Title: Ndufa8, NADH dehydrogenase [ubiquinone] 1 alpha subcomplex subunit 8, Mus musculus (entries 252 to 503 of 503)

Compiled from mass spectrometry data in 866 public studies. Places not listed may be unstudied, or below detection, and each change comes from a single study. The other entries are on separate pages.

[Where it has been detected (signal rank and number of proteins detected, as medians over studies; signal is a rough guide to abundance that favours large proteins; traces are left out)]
- MPC3 cells	rank 1200 of 2500 (1 study)
- cardiac endothelial cells	rank 1100 of 2100 (1 study)
- Pfa1 cells	rank 1500 of 4100 (1 study)
- dentate gyrus granule cell layer	rank 1500 of 3700 (1 study)
- germinal vesicle oocytes	rank 1500 of 3800 (2 studies, 1100 to 1900)
- late 1-cell embryo	rank 1800 of 5200 (2 studies, 1700 to 1800)
- lacrimal gland	rank 940 of 1500 (1 study)
- retinal progenitor cells	rank 1700 of 4700 (1 study)
- bone marrow-derived macrophages	rank 1800 of 5600 (10 studies, middle half 1100 to 2000)
- forebrain excitatory neurons	rank 1700 of 4700 (1 study)
- Hoxb8-FL cells	rank 1300 of 2600 (1 study)
- spermatogonia	rank 1900 of 5900 (2 studies, 980 to 2900)
- metaphase II oocytes	rank 1000 of 1600 (1 study)
- B16 cells	rank 1900 of 5600 (1 study)
- CT26 cells	rank 1200 of 2100 (1 study)
- ventral tegmental area	rank 1400 of 3200 (1 study)
- CLU177 cells	rank 1600 of 4100 (1 study)
- mammary tumor cells	rank 1300 of 2800 (2 studies, 1100 to 1600)
- embryo	rank 1900 of 5400 (2 studies, 1600 to 2100)
- MutuDC cells	rank 2100 of 6400 (1 study)
- suprachiasmatic nucleus	rank 1000 of 1500 (1 study)
- alveolar type 2 cells	rank 1600 of 3700 (1 study)
- LLC cells	rank 1900 of 5500 (1 study)
- MII oocytes	rank 1900 of 5200 (2 studies)
- skin fibroblasts	rank 1900 of 5400 (1 study)
- oocytes	rank 1600 of 3600 (5 studies, 800 to 2100)
- bone marrow-derived dendritic cells (Mus musculus with Murine coronavirus)	rank 1300 of 2600 (1 study)
- blood myeloid cells	rank 2100 of 6000 (1 study)
- 2-cell embryo	rank 1000 of 1500 (1 study)
- 1-cell embryo	rank 1000 of 1500 (1 study)
- forepaw	rank 1600 of 3500 (1 study)
- liver endothelial cells	rank 1800 of 4100 (1 study)
- RAW264.7 cells (Mus musculus with Streptococcus suis)	rank 1500 of 2800 (1 study)
- mast cells	rank 2300 of 6600 (1 study)
- bEnd.3 cells	rank 2100 of 5300 (2 studies, 2000 to 2100)
- KP-1 cells	rank 1700 of 3600 (1 study)
- activated splenocytes	rank 2000 of 5000 (1 study)
- gastruloids	rank 2100 of 5000 (1 study)
- lung neutrophils	rank 1900 of 4000 (2 studies, 1000 to 2700)
- lymph node T cells	rank 2600 of 7000 (1 study)
- KPK cells	rank 1900 of 3700 (1 study)
- tenocytes	rank 2500 of 6200 (1 study)
- podocytes	rank 2400 of 5500 (2 studies, 720 to 4000)
- embryo head	rank 2800 of 7400 (1 study)
- MEF cells	rank 2400 of 5100 (1 study)
- blastocyst	rank 2200 of 4400 (3 studies, 1200 to 2300)
- forearm bone	rank 2700 of 6400 (1 study)
- pancreatic ductal adenocarcinoma xenograft (Homo sapiens with Mus musculus)	rank 1800 of 2800 (1 study)
- femur	rank 2100 of 3700 (2 studies, 640 to 3600)
- lineage-negative bone marrow cells	rank 2200 of 4000 (1 study)
- BMA3.1A7 cells	rank 2600 of 5500 (1 study)
- NIH-3T3 cells	rank 2600 of 5300 (6 studies, 1800 to 3500)
- B16-F10 cells	rank 3100 of 7400 (1 study)
- pelvis	rank 2900 of 6100 (1 study)
- lens	rank 2200 of 3200 (1 study)
- N9 microglia	rank 3400 of 6300 (1 study)
- hepatoma cells	rank 4000 of 8600 (1 study)
- ML-1 cells	rank 3700 of 7000 (1 study)
- lung adenocarcinoma cells	rank 3300 of 5500 (1 study)
- MH22a cells	rank 3600 of 6300 (1 study)
- mammary xenograft tumor (Homo sapiens with Mus musculus)	rank 4200 of 8100 (1 study)
- midbrain	rank 3300 of 5100 (1 study)
- lung fibroblasts	rank 4400 of 7100 (1 study)
- Th2 cells	rank 4500 of 7200 (1 study)
- cortical astrocytes	rank 4300 of 6500 (1 study)
- NSC-34 cells	rank 4200 of 6300 (1 study)

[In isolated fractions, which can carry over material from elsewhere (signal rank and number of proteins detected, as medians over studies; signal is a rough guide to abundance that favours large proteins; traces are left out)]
- brown adipocytes, mitochondria	rank 66 of 3200 (1 study)
- heart, membranes	rank 120 of 3800 (2 studies, 82 to 160)
- kidney, nuclear extract	rank 180 of 7200 (1 study)
- inferior colliculus, synaptosome-enriched P2 fraction	rank 160 of 4700 (1 study)
- brain, mitochondria	rank 120 of 2400 (3 studies, 98 to 190)
- heart, mitochondria	rank 74 of 890 (16 studies, middle half 51 to 100)
- cerebral cortex, synaptosomes	rank 240 of 8100 (1 study)
- GT1-7 cells, mitochondria	rank 170 of 3400 (1 study)
- skeletal muscle, mitochondria	rank 74 of 680 (2 studies, 53 to 96)
- striatum, synaptosomes	rank 260 of 7800 (1 study)
- brown adipose tissue, mitochondria	rank 100 of 1100 (7 studies, 77 to 210)
- heart, integral membranes	rank 110 of 1100 (1 study)
- striatum, synaptic membranes	rank 170 of 2700 (2 studies, 150 to 180)
- prefrontal cortex, synaptic membranes	rank 190 of 3100 (1 study)
- striatum, synaptic mitochondria	rank 110 of 1000 (1 study)
- brain, mitochondrial-derived vesicles	rank 64 of 330 (1 study)
- brain and spinal cord, myelin	rank 250 of 4400 (1 study)
- brain, synaptoneurosomes	rank 250 of 4300 (1 study)
- GT1-7 cells, light organelle pellet	rank 240 of 3500 (1 study)
- kidney, mitochondria	rank 140 of 1100 (2 studies, 110 to 160)
- skeletal muscle, soluble fraction	rank 230 of 3100 (1 study)
- neocortex, polysomes	rank 200 of 2000 (1 study)
- skeletal muscle, myofibrillar fraction	rank 140 of 1100 (1 study)
- synaptosomes	rank 230 of 2300 (2 studies, 200 to 260)
- liver, nuclear extract	rank 390 of 6500 (1 study)
- hippocampus, P2 membrane fraction	rank 260 of 2900 (1 study)
- bone marrow, membranes	rank 450 of 8500 (1 study)
- heart, amyloid fibrils	rank 86 of 310 (1 study)
- hippocampus, autophagic vesicles	rank 220 of 1800 (1 study)
- hippocampus, synaptosomes	rank 290 of 3100 (5 studies, 220 to 350)
- hippocampus, synaptic membranes	rank 280 of 2900 (1 study)
- cortical neuron soma, soma	rank 420 of 5800 (1 study)
- kidney, extracted fraction	rank 300 of 2300 (1 study)
- prostate dorsolateral lobe, extracellular matrix	rank 220 of 1200 (1 study)
- cortical neuron neurites, neurites	rank 430 of 4500 (1 study)
- liver, mitochondria	rank 260 of 1600 (9 studies, middle half 260 to 290)
- cerebellum, synaptic membranes	rank 360 of 3000 (1 study)
- kidney, integral membranes	rank 280 of 1700 (1 study)
- brain, peptide fraction (molecular weight cut-off filtrate)	rank 170 of 630 (1 study)
- frontal cortex, synaptosomes	rank 380 of 3000 (1 study)
- brain, myelin	rank 280 of 1600 (1 study)
- cerebellar neurons, axons	rank 250 of 1100 (1 study)
- liver, membranes	rank 440 of 3500 (1 study)
- sciatic nerve, myelin	rank 250 of 1000 (1 study)
- kidney tubular epithelial cells, mitochondria	rank 290 of 1400 (1 study)
- brain, membranes	rank 480 of 3700 (4 studies, 180 to 1000)
- intestinal organoids, mitochondria	rank 420 of 2700 (1 study)
- embryonic stem cells, nucleus	rank 660 of 6700 (1 study)
- skeletal muscle, integral membranes	rank 270 of 1100 (1 study)
- primary hepatocytes, insoluble fraction	rank 390 of 2200 (1 study)
- intestine, integral membranes	rank 400 of 1900 (1 study)
- primary hepatocytes, culture medium	rank 480 of 2900 (1 study)
- cerebral cortex, synaptic membranes	rank 310 of 1100 (1 study)
- cortical neurons, axons	rank 310 of 1100 (1 study)
- iKras PDAC cells, OOPS organic phase	rank 480 of 2600 (1 study)
- lung, nuclear extract	rank 840 of 7400 (1 study)
- neocortex, 80S ribosomes	rank 460 of 2200 (1 study)
- spleen, integral membranes	rank 460 of 2200 (1 study)
- cerebral cortex, synaptoneurosomes	rank 750 of 5500 (2 studies, 240 to 1300)
- C2C12 cells, nucleus	rank 780 of 5800 (1 study)
- skeletal muscle, insoluble fraction	rank 430 of 1800 (1 study)
- forebrain, integral membranes	rank 460 of 1900 (1 study)
- brain, extracellular vesicles	rank 440 of 1700 (2 studies, 300 to 590)
- adipocytes, extracellular vesicles	rank 460 of 1800 (1 study)
- urinary bladder, integral membranes	rank 480 of 1800 (1 study)
- gastrocnemius muscle, soluble fraction	rank 760 of 4300 (1 study)
- liver, cytoplasm	rank 940 of 6600 (1 study)
- brain, synaptosomes	rank 540 of 1800 (1 study)
- striatum synaptosomes, synaptosomes	rank 650 of 2500 (1 study)
- spinal cord, insoluble fraction	rank 810 of 3800 (1 study)
- retina photoreceptor segments, photoreceptor segments	rank 750 of 3000 (1 study)
- cerebral cortex, cytosol	rank 1300 of 8200 (1 study)
- brain microvessels, microvascular fragments	rank 1500 of 9100 (1 study)
- stem cells, chromatin	rank 1100 of 4300 (1 study)
- pluripotent stem cells, chromatin	rank 1300 of 5600 (1 study)
- embryonic fibroblasts, membranes	rank 1100 of 3700 (1 study)
- hepatic stellate cells, membranes	rank 1100 of 3900 (1 study)
- gonadal white adipocytes, culture medium	rank 1500 of 6900 (1 study)
- pancreas, soluble fraction	rank 1200 of 4000 (1 study)
- mesothelial cells, membranes	rank 1400 of 6000 (1 study)
- small intestinal epithelial cells, membranes	rank 1600 of 6400 (1 study)
- C2C12 cells, cytoplasm	rank 2000 of 6900 (1 study)

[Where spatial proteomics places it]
- mitochondrion	cortical neurons, primary neurons, liver, E14TG2a cells

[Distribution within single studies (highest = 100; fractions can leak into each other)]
- heart mitochondria 100, kidney mitochondria 34, brown adipose tissue mitochondria 31, liver mitochondria 26
- right ventricle 100, left ventricle 54, left atrium 26, right atrium 24
- heart 100, telencephalon 59, skeletal muscle 52, kidney 52, down to spleen 32
- kidney 100, lung 20, spleen 5, thymus 5
- skeletal muscle 100, muscle-tendon junction 84, tendon 29
- heart 100, skeletal muscle 31, brain 30, kidney 26, down to spleen 4
- dorsal spinal cord 100, dorsal root ganglion 59, sciatic nerve 33, paw skin 15
- fractions of 4T1 cells: blebbisomes 100, motile vesicles 77, 2800 g pellet 70, large extracellular vesicles 14, down to small extracellular vesicles 1

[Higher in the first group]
- biceps femoris muscle of young mice | voluntary wheel running vs sedentary, female mice at ZT4 | 1.6-fold (n=3)
- cytoplasmic fraction of bone marrow cells from INR leukemic mice co-cultured with bone marrow endothelial cells | Compound 27 Elovl1 inhibitor (5 days) vs vehicle | 1.9-fold (n=3)
- brain of C57BL/6J mice | 4 weeks vs 1 week of age | 2.9-fold (n=9)
- brown adipose tissue of mice | 12 weeks high-fat diet vs chow diet, in wild type | 1.5-fold (n=4)
- C2C12 mouse myoblast cells | Zbed6 knockout vs wild type | 2.4-fold
- primary CD4+ T cells from mice transduced with an empty vector | CD3/CD28 activation for 48 h vs non-stimulated, empty vector | 1.6-fold (n=4)
- cerebral cortex of 10-day-old mice | Pex2 knockout vs control | 1.8-fold (n=5)
- mouse embryonic fibroblasts and early iPSC colonies during reprogramming with Yamanaka factors | CYLD-deficient vs wild-type, day 3 of reprogramming | 2.2-fold (n=3)
- mouse embryonic fibroblasts and early iPSC colonies during reprogramming with Yamanaka factors | CYLD-deficient vs wild-type, day 4 of reprogramming | 1.7-fold (n=3)
- kidney of C57BL/6J mice | 4 weeks vs 1 week of age | 3-fold (n=10)
- liver of male C57BL/6 mice | NPLC0393 vs no NPLC0393, both with CCl4 | 1.3-fold (n=3)
- distant normal liver tissue of mice with hepatocellular carcinoma | HCC recurrence vs no recurrence | 2-fold (n=7)
- subcutaneous white adipose tissue of male C57BL/6J mice | cold (5 °C) vs thermoneutral (30 °C), 3 weeks | 4.3-fold (n=5)

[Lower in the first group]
- crude mitochondrial fraction from brown adipose tissue of adult mice | cold (6 °C) for 7 days vs thermoneutrality (30 °C) | 1.6-fold (n=3)
- brown adipose tissue of adult mice | germline Ucp1 knockout vs wild type | 2.1-fold (n=8)
- C2C12 mouse myotubes | sorafenib vs DMSO | 2.8-fold (n=3)
- CD8+ T cells from wild-type mice | CD3/CD28 stimulation for 48 h vs not stimulated, Foxk1 knockout | 1.6-fold (n=4)
- FFPE colon tissue of mice | DSS colitis vs untreated | 2.4-fold (n=3)
- isolated colonic epithelial cells of mice | Citrobacter rodentium infection (14 days) vs uninfected, in epithelial Dhps-deleted mice | 1.7-fold (n=3)
- EpCAM+ colonic epithelial cells sorted from distal colon of C57BL/6 mice | wild-type C. rodentium-attached cells (6 dpi) vs uninfected | 1.6-fold (n=3)
- EpCAM+ colonic epithelial cells sorted from distal colon of C57BL/6 mice | CRM12 C. rodentium-attached cells (6 dpi) vs uninfected | 1.4-fold (n=3)
- in vitro activated cytotoxic T lymphocytes from mouse, maintained in IL-2 | Usp30 knockout vs wild type, IL-2 maintained | 7.2-fold (n=4)
- in vitro activated cytotoxic T lymphocytes from mouse, maintained in IL-2 | Usp30 knockout vs wild type, both restimulated with anti-CD3 for 4.5 h | 5-fold (n=4)
- in vitro activated cytotoxic T lymphocytes from mouse, maintained in IL-2 | Usp30 knockout vs wild type, both restimulated with anti-CD3 for 4.5 h plus cycloheximide | 8.4-fold (n=4)
- in vitro activated cytotoxic T lymphocytes from mouse, maintained in IL-2 | cycloheximide vs none, during 4.5 h anti-CD3 restimulation, Usp30 knockout | 2.1-fold (n=4)
- mouse embryonic fibroblasts and early iPSC colonies during reprogramming with Yamanaka factors | day 3 vs day 0 of reprogramming, wild-type | 2.4-fold (n=3)
- mouse E14Tg2a embryonic stem cells | serum/LIF steady state vs 2iL ground state | 1.6-fold (n=3)
- ribosome-associated proteins enriched by RAPIDASH from mouse E14 embryonic stem cells vs ribosome-containing sucrose cushion pellet from mouse E14 embryonic stem cells | RAPIDASH eluate vs sucrose cushion pellet | 2.8-fold (n=3)
- epididymal visceral white adipose tissue of mice | 8 weeks high-fat diet vs 8 weeks regular chow | 5.1-fold (n=5)
- epididymal visceral white adipose tissue of mice | 4 weeks high-fat diet then 4 weeks chow vs 8 weeks regular chow | 3.7-fold (n=5)
- medium conditioned for 24 h by gonadal white adipose tissue adipocytes from high-fat-diet-fed mice | medium from Atg7 knockout adipocytes vs medium from wild type adipocytes, both on high-fat diet | 1.6-fold (n=4)
- heart mitochondria isolated from 17-week-old mice | Clpp knockout vs wild type | 2-fold (n=3)
- ultrapure mitochondria isolated from hearts of 11-week-old mice | Ssbp1 knockout vs control | 4.4-fold (n=5)
- ultrapure mitochondria isolated from hearts of 17-week-old mice | Ssbp1 knockout vs control | 4-fold (n=5)
- heart tissue of mice | heterozygous Chchd10 mutant knock-in vs wild type | 2.2-fold (n=4)
- Percoll-purified mitochondria from hearts of mice | Polrmt knockout vs control | 3.7-fold (n=9)
- Percoll-purified mitochondria from hearts of mice | Tfam knockout vs control | 5.8-fold (n=2)
- Percoll-purified mitochondria from hearts of mice | Mterf4 knockout vs control | 7.7-fold (n=4)
- Percoll-purified mitochondria from hearts of mice | Lrpprc knockout vs control | 2-fold (n=3); this study has 2 more such comparisons
- Percoll-purified heart mitochondria of 12-week-old C57BL/6N mice | Slirp knockout vs wild type | 1.5-fold (n=5)
- hearts of C57BL/6J mice | Ant1 knockout vs wild type | 1.7-fold (n=3)
- heart tissue of mice | Barth syndrome model vs wild type, both given solvent | 2-fold (n=3)
- heart of mice fed regular chow or nicotinamide riboside chow | Taz knockout vs wild type, both on regular chow | 2.4-fold (n=6)
- NP-40 soluble fraction of left ventricles of 14-17 week old mice | Rbm20 P635L knock-in vs wild type | 1.3-fold (n=6)
- NP-40 soluble fraction of left ventricles of 14-17 week old mice | Rbm20 R636Q knock-in vs wild type | 1.5-fold (n=6)
- left ventricular heart tissue of mice with cardiomyocyte-selective Rhot1/2 deletion or controls | cardiomyocyte Rhot1/2 knockout vs control, at 4 weeks of age | 1.6-fold (n=6)
- immortalized adult-derived mouse microglial (IMG) cells | LPS (24 h) vs untreated, in wild type cells | 1.6-fold (n=3)
- immortalized bone-marrow-derived macrophages from mice | Pam3CSK4 priming then transfected Kdo2-lipid A vs untreated | 1.8-fold (n=3)
- intestinal crypts from 100-day-old Apc+/Min mice | Stard7 intestinal epithelial knockout vs Stard7 floxed control, in Apc+/Min mice | 1.5-fold (n=5)
- intestinal epithelial cells isolated from the colon of mice | wild-type Citrobacter rodentium infection vs uninfected | 1.6-fold (n=2)
- kidney of adult mice | unilateral ureteral obstruction vs sham operation | 3.3-fold (n=5)
- mitochondria isolated from liver of adult C3H/HeJ mice | DEN-induced tumor vs nontumor tissue of DEN-treated mice | 2.1-fold (n=9)
- liver of adult C57BL/6 mice | NRF1 knockout vs control | 1.7-fold (n=12)
- liver tissue of adult male C57BL/6N mice on a chow diet | IMT vs vehicle, both on a chow diet | 2.3-fold (n=3)
- liver tissue of adult male C57BL/6N mice on a high-fat diet | IMT vs vehicle, both on a high-fat diet | 2.8-fold (n=3)
- ultrapure mitochondria isolated from liver of adult male C57BL/6N mice on a high-fat diet | IMT vs vehicle, both on a high-fat diet | 1.7-fold (n=3)
- peptidisc membrane protein library from liver of mice | high-fat diet with ethanol in drinking water vs untreated | 1.7-fold (n=3)
- liver of mice | liver-specific Lonp1 knockout vs wild type | 3.2-fold (n=3)
- cytoplasmic fraction of livers from 3-month-old C57BL/6 mice | hepatocyte-specific Atg7 knockout vs control | 1.5-fold
- mouse macrophages in culture | Neisseria OMVs (50 µg/mL, 24 h) vs PBS | 1.8-fold (n=3)
- allograft tumors of mouse melanoma cells grown in C57BL/6 mice | Ndufs4 knockout vs non-targeting control | 1.4-fold (n=4)
- purified monocytic myeloid-derived suppressor cells differentiated ex vivo from bone marrow of C57BL/6 mice vs ex vivo differentiated bone marrow-derived myeloid cells of C57BL/6 mice cultured in B16F0-MCSF conditioned medium | monocytic MDSC vs TAM | 5.1-fold (n=3)
- right ventricle of mice | Pkp2 conditional knockout vs control | 1.7-fold (n=5)
- skeletal muscle of C57BL/6N mice | CAG-TFAM overexpression vs control | 3.7-fold (n=4)
- laser-microdissected type I fibers of soleus and tibialis anterior muscle from mice | homozygous R349P desmin knock-in vs wild type, type I fibers | 2.2-fold (n=3)
- flow-sorted splenic CD4+ T cells from Plasmodium chabaudi-infected mice at day 6 of infection | activated (CD11a-positive) vs control (CD11a-negative) CD4+ T cells, in wild-type mice | 1.5-fold (n=3)
- striatum of 30-week-old male mice | PolgA mtDNA mutator vs wild type, both sedentary | 1.3-fold (n=4)

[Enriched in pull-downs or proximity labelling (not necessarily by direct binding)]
- affinity pull-downs from cultured mouse cells | TUBA4A pull-down vs GFP alone | quantified only in TUBA4A bait (n=8)
- anti-FLAG pull-downs from Atg7 knockout mouse embryonic fibroblasts | ATG7(2) pull-down vs empty vector pull-down | 6-fold (n=3)
- antibody-guided proximity-labeling pull-downs from mouse RAW264.7 macrophage cells | SSBP1 antibody vs PABPC1 antibody | 2.8-fold (n=3)
- streptavidin pull-downs from ventral midbrain of adult mice with APEX2 expressed in dopaminergic neurons | APEX2 labeling vs APEX2-negative control | quantified only in VM APEX2 (n=4)

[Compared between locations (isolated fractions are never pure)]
- extracellular vesicles from mouse 4T1 breast cancer cells | MoVes vs small EVs | 67-fold higher (n=3)
- extracellular vesicles from mouse 4T1 breast cancer cells | MoVes vs large EVs | 4.5-fold higher (n=3)
- Mus musculus | GFP-positive interneurons vs GFP-negative cells, both from sham mice | 2.3-fold higher (n=6)
- Mus musculus | dorsal spinal cord vs dorsal root ganglia | 1.7-fold higher (n=6)
- Mus musculus mitochondria | heart vs brown adipose tissue | 3.2-fold higher (n=5)
- Mus musculus | heart vs skeletal muscle | 1.9-fold higher (n=4)
- Mus musculus | kidney vs brain | 1.4-fold higher (n=2)
- Mus musculus nuclear extract | kidney vs liver, ZT4 | 2-fold higher (n=3)
- Mus musculus nuclear extract | kidney vs liver, ZT7 | 5.8-fold higher (n=3)
- Mus musculus mitochondria | liver vs heart | 3.5-fold lower (n=5)
- Mus musculus | lung vs kidney | 5.4-fold lower (n=3)
- Mus musculus membranes | lung vs liver | 5.6-fold lower (n=3)
- Mus musculus nuclear extract | lung vs liver, ZT7 | 2.1-fold higher (n=3)
- Mus musculus nuclear extract | lung vs liver, ZT10 | 3.4-fold lower (n=3)
- mouse neural stem cells | nucleus vs cytosol | 2-fold higher (n=4)
- Mus musculus | pDC vs cDC2 | 2.2-fold higher (n=4)
- Mus musculus | outer nuclear layer vs photoreceptor segments, in control mice | 14-fold lower (n=6)
- heart tissue of mice | right atrium vs right ventricle | 4-fold lower (n=3)
- Mus musculus | epithelial cell-enriched fraction vs whole jejunum tissue | 1.7-fold higher (n=9)
- Mus musculus T-cell blasts | TIS vs parental cell lysate | 1.6-fold lower (n=3)
- Mus musculus T-cell blasts | exosomes vs parental cell lysate | 2.5-fold higher (n=3)
- Mus musculus T-cell blasts | exosomes vs parental cell lysate | 9.3-fold lower (n=3)
- soleus muscle of mice, dissected into parts | tendon vs central muscle | 3.4-fold lower (n=4)
- soleus muscle of mice, dissected into parts | tendon vs muscle-tendon junction | 3.1-fold lower (n=4)